## Slc30a1 (Proton-coupled zinc antiporter SLC30A1), Mus musculus

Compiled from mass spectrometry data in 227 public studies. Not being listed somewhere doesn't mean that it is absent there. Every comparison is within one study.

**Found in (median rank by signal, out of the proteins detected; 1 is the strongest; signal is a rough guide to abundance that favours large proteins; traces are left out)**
  cerebral microvessels | rank 1000 of 2300 (1 study)
  intestinal epithelial cells | rank 1800 of 7300 (1 study)
  brain endothelial cells | rank 1500 of 4300 (5 studies, 600 to 1700)
  dentate gyrus | rank 1600 of 4700 (1 study)
  cortex | rank 1900 of 6700 (1 study)
  thalamus | rank 2300 of 8800 (1 study)
  sperm | rank 1600 of 4200 (3 studies, 1400 to 2200)
  hypothalamus | rank 2200 of 6300 (5 studies, 1500 to 3600)
  mixed forebrain culture | rank 1600 of 3300 (1 study)
  J774A.1 cells | rank 2200 of 5900 (1 study)
  corpus callosum | rank 2100 of 5100 (2 studies, 1900 to 2300)
  ML-1 cells | rank 2600 of 7000 (1 study)
  muscle | rank 1900 of 3500 (1 study)
  CGR8 cells | rank 2500 of 6000 (1 study)
  hepatocytes | rank 2700 of 7100 (2 studies, 2000 to 3400)
  striatum | rank 2700 of 6700 (4 studies, 2400 to 3300)
  Hepa 1-6 cells | rank 2900 of 7800 (1 study)
  forebrain | rank 2900 of 7600 (1 study)
  colon epithelial cells | rank 2800 of 6800 (3 studies, 2700 to 4600)
  glomerulus | rank 2700 of 6300 (3 studies, 1800 to 3000)
  cultured hippocampal neurons | rank 2300 of 4400 (1 study)
  spinal cord stem cell cultures | rank 3000 of 7700 (1 study)
  cortical astrocytes | rank 2800 of 6500 (1 study)
  embryo head | rank 3000 of 7400 (1 study)
  hippocampal neurons | rank 3000 of 7300 (2 studies, 2800 to 3200)
  cerebral cortex | rank 2900 of 6600 (9 studies, middle half 2200 to 3200)
  liver sinusoidal endothelial cells | rank 2900 of 6500 (1 study)
  glomerular endothelial cells | rank 2300 of 4000 (1 study)
  prefrontal cortex | rank 2800 of 5600 (4 studies, 2400 to 3300)
  kidney glomerulus | rank 3500 of 8800 (1 study)
  hippocampus | rank 2800 of 5300 (22 studies, middle half 2300 to 3000)
  nucleus accumbens | rank 2800 of 5400 (1 study)
  glomeruli | rank 3800 of 9700 (1 study)
  colon epithelium (Mus musculus with Citrobacter rodentium) | rank 3100 of 6300 (1 study)
  brain | rank 3000 of 5900 (29 studies, middle half 2300 to 3500)
  NSC-34 cells | rank 3100 of 6300 (1 study)
  mini-oocytes | rank 3100 of 6000 (1 study)
  kidney | rank 3200 of 6300 (12 studies, middle half 3000 to 4000)
  astrocytes | rank 3300 of 6800 (2 studies, 3300 to 3400)
  cortical neurons | rank 3400 of 6900 (3 studies, 1500 to 4000)
  immortalized bone marrow-derived macrophages | rank 3100 of 5700 (2 studies, 1800 to 4400)
  microglia | rank 3600 of 7800 (2 studies, 3100 to 4100)
  N9 microglia | rank 3400 of 6300 (1 study)
  liver endothelial cells | rank 2700 of 4100 (1 study)
  BV-2 cells | rank 3800 of 8100 (1 study)
  small intestine epithelium | rank 3000 of 4900 (1 study)
  primary neurons | rank 4100 of 9200 (1 study)
  stomach | rank 3900 of 8000 (2 studies, 3300 to 4400)
  bEnd.3 cells | rank 3200 of 5300 (2 studies, 2900 to 3500)
  podocytes | rank 3800 of 7400 (1 study)
  heart | rank 3200 of 5400 (2 studies, 2200 to 4300)
  testis | rank 4000 of 8500 (4 studies, 3900 to 6800)
  retina | rank 3500 of 6100 (3 studies, 2700 to 3800)
  liver | rank 3500 of 6000 (31 studies, middle half 3100 to 4000)
  brown adipose tissue | rank 3800 of 7000 (2 studies)
  gonadal white adipocytes | rank 4000 of 7600 (1 study)
  NIH-3T3 cells | rank 3800 of 6800 (1 study)
  embryonic stem cells | rank 3500 of 5700 (7 studies, 2300 to 4700)
  subcutaneous adipose tissue | rank 4400 of 8700 (1 study)
  lung | rank 3800 of 6800 (10 studies, middle half 3000 to 4300)
  hepatoma cells | rank 4400 of 8600 (1 study)
  cerebellum | rank 3700 of 6000 (3 studies, 3000 to 4100)
  intestine | rank 4200 of 7800 (2 studies, 3200 to 5300)
  thoracic aorta | rank 4300 of 7900 (1 study)
  MutuDC cells | rank 3900 of 6400 (1 study)
  RAW264.7 cells | rank 3900 of 6200 (1 study)
  visceral adipose tissue | rank 4600 of 8700 (1 study)
  colon | rank 4800 of 9400 (2 studies, 4700 to 4900)
  splenic red pulp macrophages | rank 4000 of 6400 (1 study)
  embryonic fibroblasts | rank 4300 of 7500 (4 studies, 3400 to 5200)
  bone marrow-derived macrophages | rank 4000 of 6200 (7 studies, 1800 to 5000)
  pancreas | rank 4600 of 7900 (1 study)
  CD8+ T cells | rank 4500 of 7700 (1 study)
  blood progenitor cells | rank 4700 of 8300 (1 study)
  B16-F10 cells | rank 4500 of 7400 (1 study)
  kidney tubules | rank 4300 of 6600 (1 study)
  spleen | rank 4700 of 7600 (4 studies, 2300 to 6000)
  IMG microglial cells | rank 4800 of 7800 (2 studies, 4300 to 5300)
  cultured microglia | rank 4700 of 7000 (1 study)
  large intestine | rank 4900 of 7300 (1 study)
  fibroblasts | rank 5200 of 7900 (1 study)
  dorsal root ganglion | rank 5400 of 7900 (3 studies, 2900 to 5900)

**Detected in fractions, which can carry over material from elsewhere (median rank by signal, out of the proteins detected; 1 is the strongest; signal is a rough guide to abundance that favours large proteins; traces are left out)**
  M1 myeloid leukemia cells, cell surface | rank 92 of 800 (1 study)
  embryonic stem cells, cell surface | rank 150 of 1000 (1 study)
  E0771 LM2 cells, plasma membrane | rank 560 of 3300 (1 study)
  retina, membranes | rank 760 of 4200 (1 study)
  brain microvessels, microvascular fragments | rank 1200 of 9100 (1 study)
  dermal microvascular endothelial cells, extracellular vesicles | rank 890 of 3300 (1 study)
  hippocampus, synaptosomes | rank 1200 of 5000 (3 studies, 1100 to 2000)
  brain endothelial cells, extracellular vesicles | rank 1300 of 4900 (1 study)
  inferior colliculus, synaptosome-enriched P2 fraction | rank 1400 of 4700 (1 study)
  lung, nuclear extract | rank 1800 of 7400 (1 study)
  cerebral cortex, synaptosomes | rank 1700 of 6400 (2 studies, 1200 to 2300)

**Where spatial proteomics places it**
  plasma membrane | cortical neurons, liver, E14TG2a cells

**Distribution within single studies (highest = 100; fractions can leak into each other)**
  BV-2 cells 100, cultured microglia 36, microglia 2
  fractions of 4T1 cells: motile vesicles 100, blebbisomes 55, small extracellular vesicles 32, large extracellular vesicles 28, down to 2800 g pellet 21

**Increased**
  anti-IgM (40 h) vs naive, in B cells purified from lymph nodes of adult C57BL/6 mice: 3.3× (n=3)
  anti-IgM + anti-CD40 (40 h) vs naive, in B cells purified from lymph nodes of adult C57BL/6 mice: 2.4× (n=3)
  anti-IgM + anti-CD40 + IL-4 (40 h) vs naive, in B cells purified from lymph nodes of adult C57BL/6 mice: 2.4× (n=3)
  anti-IgM + IL-4 (40 h) vs naive, in B cells purified from lymph nodes of adult C57BL/6 mice: 4.2× (n=3)
  Compound 27 Elovl1 inhibitor (5 days) vs vehicle, in cytoplasmic fraction of bone marrow cells from INR leukemic mice co-cultured with bone marrow endothelial cells: 1.7× (n=3)
  Compound 27 Elovl1 inhibitor (7 days) vs vehicle, in membrane fraction of bone marrow cells from INR leukemic mice co-cultured with bone marrow endothelial cells: 1.7× (n=3)
  CYLD-deficient vs wild-type, day 4 of reprogramming, in mouse embryonic fibroblasts and early iPSC colonies during reprogramming with Yamanaka factors: 1.6× (n=3)
  6-AN/Cys@ZIF-8 (24 h) vs untreated, in mouse Hepa1-6 hepatoma cells: 7.1× (n=4)
  4 weeks vs 1 week of age, in kidney of C57BL/6J mice: 1.9× (n=10)
  Apc/Smad4 intestinal cancer cachexia vs wild-type littermates, females, in liver of C57BL/6N-background mice: 1.3× (n=2)
  Apc/Smad4 intestinal cancer cachexia vs wild-type littermates, males, in liver of C57BL/6N-background mice: 1.4× (n=2)
  LPS (100 ng/ml, 24 h) vs untrained, in macrophages differentiated in culture from mouse Hoxb8 progenitors with M-CSF: 2.4× (n=4)
  poly(I:C) (10 µg/ml, 24 h) vs untrained, in macrophages differentiated in culture from mouse Hoxb8 progenitors with M-CSF: 3.2× (n=4)
  IL-4 vs untreated, in cultured primary mouse mast cells: 1.6× (n=4)
  IgE and IL-4 vs untreated, in cultured primary mouse mast cells: 2.1× (n=4)
  IL-4 and IL-33 vs untreated, in cultured primary mouse mast cells: 2.7× (n=4)
  IgE, IL-4 and IL-33 vs untreated, in cultured primary mouse mast cells: 2.6× (n=4)
  4F mini-oocytes (day 21) vs in vivo fully grown oocytes, in oocyte-like cells (mini-oocytes) induced in culture from mouse embryonic stem cells vs fully grown oocytes collected from ovaries of mice: 1.5× (n=3)
  8F mini-oocytes (day 21) vs in vivo fully grown oocytes, in oocyte-like cells (mini-oocytes) induced in culture from mouse embryonic stem cells vs fully grown oocytes collected from ovaries of mice: 3.1× (n=3)
  24 h 2D culture of primary hepatocytes vs whole liver, in primary hepatocytes isolated from liver of adult male C57BL/6NTac mice and 2D-cultured vs liver of adult male C57BL/6NTac mice: 1.8× (n=8)
  Pkp2 conditional knockout vs control, in right ventricle of mice: 1.3× (n=5)

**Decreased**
  FOXO inhibitor vs none, both under mTOR inhibitor for 5 days, in single pre-implantation mouse embryos: 1.7× (n=4)
  LPS plus dexamethasone vs LPS alone (24 h), in bone marrow-derived macrophages differentiated in vitro with M-CSF from C57BL/6J mice: 1.6× (n=4)
  24 h starvation vs untreated, in cultured Kras-driven mouse cancer cells (PMXS vector control line): 1.5× (n=3)
  wild-type C. rodentium-attached cells (6 dpi) vs uninfected, in EpCAM+ colonic epithelial cells sorted from distal colon of C57BL/6 mice: 1.9× (n=3)
  CRM12 C. rodentium-attached cells (6 dpi) vs uninfected, in EpCAM+ colonic epithelial cells sorted from distal colon of C57BL/6 mice: 1.4× (n=3)
  imiquimod with vehicle gel vs vehicle gel only, in back skin of adult mice: 2.3× (n=6)

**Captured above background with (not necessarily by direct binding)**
  astrocyte TurboID endfoot pull-down vs tdTomato control pull-down, both PBS-injected, in streptavidin pull-downs of biotinylated proteins from isolated cortical blood vessels of adult mice with astrocyte-specific AAV expression: quantified only in TurboID PBS (n=3)
  FZD4-BioID pull-down vs GFP-BioID pull-down, in streptavidin pull-downs of V5-FZD4-BioID from mouse bEnd.3 brain endothelial cells vs streptavidin pull-downs of GFP-BioID from mouse bEnd.3 brain endothelial cells: 4.1× (n=2)
  PSD95 intrabody-TurboID vs control TurboID, AppNL-G-F mice, 1 month, in biotinylated proteins captured from hippocampal CA1 pyramidal neurons of mice: 2.7× (n=4)

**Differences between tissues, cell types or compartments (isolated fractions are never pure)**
  MoVes vs small EVs, in extracellular vesicles from mouse 4T1 breast cancer cells: 3.6× higher (n=3)
  MoVes vs large EVs, in extracellular vesicles from mouse 4T1 breast cancer cells: 3× higher (n=3)
  brain capillary fraction vs whole brain lysate, in Mus musculus: 3.7× higher (n=4)
  isolated brain endothelial cells vs full brain tissue, in Mus musculus: 3.8× higher (n=4)
  dorsal spinal cord vs dorsal root ganglia, in Mus musculus: 1.9× higher (n=6)
  villi vs crypts, both pair-fed, in Mus musculus: 2.8× higher (n=7)
  liver vs brain, in Mus musculus: 1.4× lower (n=2)
  lung vs liver, ZT7, in Mus musculus nuclear extract: 1.9× higher (n=3)
  mesangial cells vs endothelial cells, in Mus musculus: quantified only in endothelial (n=5)
  podocytes vs endothelial cells, in Mus musculus: quantified only in endothelial (n=5)

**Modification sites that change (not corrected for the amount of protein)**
  S463 phosphorylation (Q60738): TrkC D240A;D242A knock-in vs wild type, in hippocampus of 4-week-old mice: 1.4× higher (n=4)